# SMPD4, Sphingomyelin phosphodiesterase 4 in Homo sapiens (entries 1 to 222 of 668)

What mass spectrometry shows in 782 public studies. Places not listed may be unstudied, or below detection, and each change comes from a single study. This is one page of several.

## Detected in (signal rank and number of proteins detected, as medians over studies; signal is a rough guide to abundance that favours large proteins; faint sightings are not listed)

- soleus muscle — rank 450 of 5800 (1 study)
- cardiac organoids — rank 500 of 6600 (1 study)
- D283 Med cells — rank 720 of 9600 (1 study)
- OV231 cells — rank 740 of 7200 (1 study)
- PEO1 cells — rank 850 of 6300 (1 study)
- temporal artery — rank 710 of 4200 (1 study)
- proximal tubular epithelial cells — rank 940 of 6400 (1 study)
- N/TERT-1 keratinocytes — rank 1000 of 6900 (1 study)
- NCI-H660 cells — rank 1300 of 9500 (1 study)
- Flp-In T-REx 293 cells — rank 1300 of 8300 (1 study)
- cervical squamous cell carcinoma cells — rank 1200 of 6300 (1 study)
- melanoma — rank 1300 of 7300 (1 study)
- trophectoderm-like cells — rank 1500 of 8600 (1 study)
- sperm — rank 940 of 3300 (8 studies, middle half 740 to 1100)
- MO3.13 cells — rank 810 of 2400 (2 studies, 490 to 1100)
- induced pluripotent stem cells — rank 1400 of 7500 (16 studies, middle half 1100 to 1900)
- HL-60 cells — rank 1300 of 5700 (3 studies, 1100 to 2200)
- occipital artery — rank 1100 of 4200 (1 study)
- KYSE-270 cells — rank 1600 of 8300 (1 study)
- RH36 cells — rank 1200 of 4300 (1 study)
- bladder cancer cell lines — rank 1300 of 4900 (1 study)
- SK-MEL-28 cells — rank 1900 of 11000 (1 study)
- SU.86.86 cells — rank 1600 of 7900 (1 study)
- fibroblasts (Homo sapiens with Human betaherpesvirus 5) — rank 1500 of 6900 (1 study)
- SNU-423 cells — rank 1500 of 6600 (1 study)
- iPSC-derived cardiac cells — rank 1600 of 6800 (1 study)
- Hep3B2.1-7 cells — rank 1600 of 6600 (1 study)
- fibroblasts — rank 1600 of 6800 (5 studies, 920 to 4300)
- TIG-3 cells — rank 1600 of 6700 (1 study)
- HMC3 cells — rank 1800 of 8100 (2 studies, 1500 to 2000)
- Huh7 cells (Homo sapiens with MERS coronavirus) — rank 1600 of 6900 (1 study)
- TEX cells — rank 1600 of 6800 (1 study)
- OV81.2 cells — rank 1700 of 7200 (1 study)
- CD4+ T cells — rank 1800 of 7700 (2 studies, 880 to 2700)
- LNCaP AI cells — rank 1700 of 6700 (1 study)
- iPSC-derived neural cells — rank 1900 of 8300 (1 study)
- Merkel cell carcinoma xenograft tumor (Homo sapiens with Mus musculus) — rank 2100 of 11000 (1 study)
- iPSC-derived endothelial cells — rank 1700 of 6700 (1 study)
- Huh7 cells (Homo sapiens with Severe acute respiratory syndrome coronavirus 2) — rank 1800 of 7600 (1 study)
- ovarian clear cell carcinoma cells — rank 1600 of 6100 (1 study)
- NCI-H929 cells — rank 1900 of 8500 (1 study)
- LS180 cells — rank 2200 of 11000 (1 study)
- cultured cancer cells — rank 1900 of 8300 (1 study)
- OECM-1 cells — rank 1800 of 6700 (1 study)
- hESC-derived organoids — rank 1900 of 7200 (1 study)
- HCT-15 cells — rank 1600 of 5400 (1 study)
- 1321N1 cells — rank 2300 of 11000 (1 study)
- embryoid bodies — rank 1900 of 7200 (1 study)
- 293T cells (Homo sapiens with Severe acute respiratory syndrome coronavirus 2) — rank 2000 of 7600 (1 study)
- medulloblastoma tumor — rank 2000 of 8300 (1 study)
- Huh7 cells — rank 1900 of 7300 (10 studies, middle half 1700 to 2200)
- Ewing sarcoma xenograft tumors (Homo sapiens with Mus musculus) — rank 1700 of 5600 (1 study)
- HT-29 cells — rank 2000 of 7500 (5 studies, 1100 to 3200)
- 293T cells — rank 2000 of 7600 (1 study)
- Huh7 cells (Homo sapiens with SARS coronavirus) — rank 1800 of 6500 (1 study)
- NB4 cells — rank 1800 of 6000 (1 study)
- JHOC-5 cells — rank 1900 of 6900 (2 studies, 1800 to 2000)
- induced hepatocytes — rank 1800 of 5900 (1 study)
- acute myeloid leukemia cells — rank 1500 of 4300 (1 study)
- Hs 578T cells — rank 1800 of 5800 (1 study)
- pancreatic cancer cells — rank 1800 of 5900 (2 studies, 1500 to 2000)
- organotypic epidermis — rank 1900 of 6700 (1 study)
- HPAF-II cells — rank 1600 of 4900 (1 study)
- SF188 cells — rank 1200 of 2800 (1 study)
- valve interstitial cells — rank 2000 of 7600 (1 study)
- ML-2 cells — rank 1800 of 5800 (1 study)
- OVCAR-3 cells — rank 2200 of 8700 (2 studies, 1200 to 3200)
- LS1034 cells — rank 2100 of 7900 (1 study)
- SNU-C5 cells (Homo sapiens with Escherichia coli) — rank 2300 of 9100 (1 study)
- JJN-3 cells — rank 2200 of 8400 (1 study)
- HSMM-C3 cells — rank 1500 of 4100 (1 study)
- KG-1 cells — rank 1900 of 6000 (1 study)
- Kasumi-1 cells — rank 1800 of 5900 (1 study)
- glioma stem cells — rank 2000 of 7000 (3 studies, 2000 to 2700)
- lentoid bodies — rank 2200 of 8700 (1 study)
- embryonic stem cells — rank 2000 of 7200 (5 studies, 1300 to 2700)
- COR-L24 cells — rank 2200 of 8500 (1 study)
- KBM-7 cells — rank 2100 of 7500 (1 study)
- Capan-2 cells — rank 1700 of 4900 (1 study)
- MDA-MB-435 cells — rank 1100 of 2000 (1 study)
- U-87 MG cells — rank 2100 of 7400 (3 studies, 1400 to 2800)
- Mast97 cells — rank 2300 of 8700 (1 study)
- K029A cells — rank 2000 of 6600 (1 study)
- gingival fibroblasts (Homo sapiens with Human alphaherpesvirus 1) — rank 1800 of 5200 (1 study)
- MCF7 and T47D cells — rank 2200 of 7400 (1 study)
- HAP1 cells — rank 2100 of 7100 (10 studies, middle half 1700 to 2300)
- iPS cells — rank 1600 of 3800 (4 studies, 1500 to 3000)
- GP2d cells — rank 2000 of 6200 (1 study)
- differentiated neural progenitor cells — rank 2000 of 5900 (1 study)
- medulloblastoma — rank 2200 of 7700 (2 studies, 2000 to 2500)
- A549 cells (Homo sapiens with Human adenovirus C serotype 5) — rank 1900 of 5600 (1 study)
- PLB-985 cells — rank 2000 of 5900 (1 study)
- NT2-D1 cells — rank 1800 of 4800 (1 study)
- SNU-C5 cells — rank 2300 of 8000 (1 study)
- RD cells — rank 2300 of 7700 (2 studies, 1500 to 3100)
- PSN1 cells — rank 2500 of 8900 (1 study)
- KM12SM cells — rank 2200 of 6700 (1 study)
- SKM-1 cells — rank 2000 of 6000 (1 study)
- NCI-H1568 cells — rank 2200 of 7200 (1 study)
- LNCaP cells — rank 2100 of 6100 (6 studies, 1500 to 3200)
- nasal mucosa — rank 1700 of 4000 (1 study)
- SD-1 cells — rank 2000 of 5700 (1 study)
- patient-derived tumoroids — rank 2200 of 6600 (1 study)
- MV4-11 cells — rank 2200 of 6700 (5 studies, 1200 to 3700)
- OCI-AML5 cells — rank 2100 of 5900 (1 study)
- MEL202 R625G-DEG cells — rank 2400 of 7900 (1 study)
- MM6 cells — rank 2100 of 5900 (1 study)
- TT cells — rank 2400 of 8100 (1 study)
- T-REx-293 cells — rank 2300 of 7100 (2 studies, 2000 to 2500)
- NT2 cells — rank 2100 of 6100 (2 studies, 1500 to 2700)
- articular chondrocytes — rank 2300 of 7200 (1 study)
- liver sinusoidal endothelial cells — rank 2200 of 6800 (1 study)
- induced neurons — rank 2200 of 6700 (4 studies, 1600 to 3500)
- pluripotent stem cells — rank 2000 of 5600 (1 study)
- OCI-AML3 cells — rank 2100 of 6000 (1 study)
- KM12 cells — rank 2000 of 5500 (2 studies, 1400 to 2600)
- KG-1a cells — rank 2100 of 6000 (1 study)
- UPMD2 cells — rank 1500 of 3200 (1 study)
- low-grade serous ovarian cancer cells — rank 1600 of 3400 (1 study)
- MEG-01 cells — rank 2300 of 7300 (2 studies, 2300 to 2400)
- SIG-M5 cells — rank 2100 of 5800 (1 study)
- gastric cancer cell lines — rank 2400 of 7500 (1 study)
- HepG2 cells — rank 2200 of 6400 (18 studies, middle half 2100 to 2900)
- MDA-MB-468 cells — rank 2200 of 6200 (4 studies, 1900 to 2500)
- iPSC-derived neurons — rank 2300 of 6900 (5 studies, 1100 to 3400)
- UT-7 cells — rank 2100 of 5900 (1 study)
- NB1 cells — rank 2600 of 8300 (2 studies, 2000 to 3100)
- MAST109 cells — rank 2600 of 8700 (1 study)
- HEK293T cells — rank 2200 of 6000 (28 studies, middle half 1900 to 2700)
- HEL92.1.7 cells — rank 2100 of 5800 (1 study)
- Mono-Mac-6 cells — rank 2200 of 6000 (1 study)
- cultured breast cell line — rank 2400 of 6900 (1 study)
- BT-20 cells — rank 2200 of 6000 (2 studies, 1800 to 2600)
- HBLAK cells — rank 1400 of 2400 (1 study)
- MOLM-13 cells — rank 2200 of 5800 (3 studies, 2000 to 3200)
- HCT116 cells — rank 2200 of 5900 (26 studies, middle half 1900 to 2700)
- OE33 cells — rank 1900 of 4600 (2 studies, 1300 to 2600)
- mesangial cells — rank 2400 of 6800 (1 study)
- skin tumor — rank 2300 of 6500 (1 study)
- Panc 10.05 cells — rank 2100 of 5500 (1 study)
- RKO cells — rank 2200 of 5900 (7 studies, 770 to 3200)
- HPNE cells — rank 2000 of 4900 (1 study)
- H460 cells — rank 2300 of 6500 (1 study)
- peripheral blood leukemia cells — rank 2200 of 5600 (3 studies, 2100 to 2200)
- NCI-H23 cells — rank 2300 of 6100 (2 studies, 2200 to 2300)
- OCI-Ly1 cells — rank 2600 of 7900 (1 study)
- SH-SY5Y cells — rank 2500 of 7500 (11 studies, middle half 2100 to 3100)
- BE(2)-C cells — rank 2500 of 7400 (1 study)
- vertebra bone marrow — rank 2200 of 5400 (1 study)
- ME-1 cells — rank 2200 of 5800 (1 study)
- peripheral blood AML blasts — rank 2200 of 5500 (1 study)
- HMy2.C1R cells — rank 2600 of 7700 (1 study)
- MOLT-4 cells — rank 2200 of 5600 (2 studies, 2000 to 2300)
- OCI-AML2 cells — rank 2300 of 6100 (1 study)
- MRC-5 cells — rank 2000 of 4700 (2 studies, 1800 to 2300)
- HCCLM3 cells — rank 2300 of 5800 (1 study)
- PL-21 cells — rank 2200 of 5700 (1 study)
- SW620 cells — rank 2400 of 6800 (3 studies, 2300 to 3400)
- MCF-7 cells — rank 2500 of 6900 (15 studies, middle half 2100 to 2900)
- EOL-1 cells — rank 2300 of 5900 (1 study)
- OMM2.3 cells — rank 1700 of 3300 (1 study)
- Calu-3 cells (Homo sapiens with Severe acute respiratory syndrome coronavirus 2) — rank 2600 of 7400 (4 studies, 2200 to 3800)
- CD4+ CAR-T cells — rank 2100 of 5100 (1 study)
- AML blasts — rank 2300 of 5800 (2 studies, 2000 to 2500)
- iPSC-derived astrocytes (Homo sapiens with JC polyomavirus) — rank 2600 of 7600 (1 study)
- naive pluripotent stem cells — rank 2000 of 4300 (1 study)
- SK-N-BE(2) cells (Homo sapiens with Human alphaherpesvirus 3) — rank 2200 of 5600 (1 study)
- MRC-5 cells (Homo sapiens with Simian adenovirus Y25 with Severe acute respiratory syndrome coronavirus 2) — rank 2300 of 5900 (1 study)
- SET-2 cells — rank 2300 of 5900 (1 study)
- neural stem cells — rank 2800 of 8400 (2 studies, 2600 to 3000)
- HFFF2 cells (Homo sapiens with Human betaherpesvirus 5) — rank 2500 of 6800 (1 study)
- MDA-MB-231-LM2 cells — rank 2300 of 5600 (1 study)
- HaCaT cells — rank 2800 of 8400 (3 studies, 2800 to 3300)
- MIA PaCa-2 cells — rank 2400 of 6100 (8 studies, middle half 1500 to 2700)
- HPAC cells — rank 2400 of 6100 (1 study)
- WM239A cells — rank 2600 of 7200 (1 study)
- HEK293 cells — rank 2500 of 6800 (36 studies, middle half 2000 to 3000)
- MDA-MB-231 cells — rank 2300 of 5600 (19 studies, middle half 2000 to 3000)
- THP-1 cells — rank 2300 of 5900 (11 studies, middle half 2000 to 3100)
- ChiPS4 cells — rank 1900 of 3900 (1 study)
- KCNR cells — rank 2900 of 8700 (1 study)
- CD8+ CAR-T cells — rank 2400 of 6400 (1 study)
- hTERT RPE-1 cells — rank 2600 of 7100 (3 studies, 2400 to 4200)
- hepatic stellate cells — rank 2500 of 6400 (1 study)
- KM12C cells — rank 2500 of 6800 (1 study)
- HEK293T cells (Homo sapiens with Severe acute respiratory syndrome coronavirus 2) — rank 2200 of 5200 (1 study)
- iPSC-derived neuronal cells — rank 2700 of 7600 (1 study)
- HepAD38 cells — rank 2000 of 4400 (1 study)
- SaOS-2 cells — rank 2600 of 7000 (1 study)
- dermal microvascular endothelial cells — rank 2500 of 6700 (2 studies, 2300 to 2800)
- PC-3 cells — rank 2500 of 6400 (9 studies, middle half 2400 to 3100)
- Ishikawa cells — rank 2600 of 6800 (1 study)
- peripheral blood leukocytes — rank 2000 of 4100 (1 study)
- A1847 cells — rank 2100 of 4400 (1 study)
- VM-Cub-1 cells — rank 1500 of 2400 (1 study)
- cerebral organoids — rank 2600 of 6800 (5 studies, 1700 to 2900)
- SW480 cells — rank 2600 of 6900 (7 studies, 2100 to 3100)
- iPSC-derived cardioids — rank 2100 of 4600 (1 study)
- iPSC-derived myoblasts — rank 2400 of 5700 (1 study)
- stratum corneum — rank 1900 of 3500 (1 study)
- neural progenitor cells — rank 2700 of 7300 (3 studies, 2600 to 3200)
- colon organoids — rank 2300 of 5400 (2 studies, 1900 to 2700)
- A549 cells (Homo sapiens with Influenza B virus) — rank 2300 of 5300 (1 study)
- Ramos cells — rank 2600 of 6600 (3 studies, 2100 to 4100)
- subcutaneous adipose tissue — rank 1800 of 3100 (2 studies, 960 to 2600)
- umbilical vein endothelial cells — rank 2500 of 5900 (3 studies, 2300 to 3400)
- A549 cells (Homo sapiens with Influenza A virus) — rank 2700 of 7100 (4 studies, 1600 to 3100)
- DKFZ-BT40 cells — rank 2400 of 5600 (1 study)
- SW1463 cells — rank 3000 of 8600 (1 study)
- ARPE-19 cells — rank 2600 of 6600 (2 studies, 1800 to 3400)
- CaOV3 cells — rank 2300 of 5000 (1 study)
- Jurkat cells — rank 2600 of 6500 (11 studies, middle half 2400 to 2800)
- DKFZ-BT66 cells — rank 2500 of 5700 (1 study)
- MCF10A cells — rank 2800 of 7200 (5 studies, 2100 to 3100)
- 143B cells — rank 2200 of 4500 (1 study)
- CHME3 cells — rank 2000 of 3800 (1 study)
- HUVEC-CS cells — rank 2500 of 5900 (1 study)
- AC16 cells — rank 2600 of 6500 (2 studies, 2500 to 2800)
- OVCAR-8 cells — rank 2600 of 6300 (2 studies, 1800 to 3400)
- glioblastoma stem cells — rank 1600 of 2500 (1 study)
- kidney tubular epithelial cells — rank 3200 of 9200 (1 study)
- Caco-2 cells (Homo sapiens with Severe acute respiratory syndrome coronavirus 2) — rank 2400 of 5200 (3 studies, 2400 to 2500)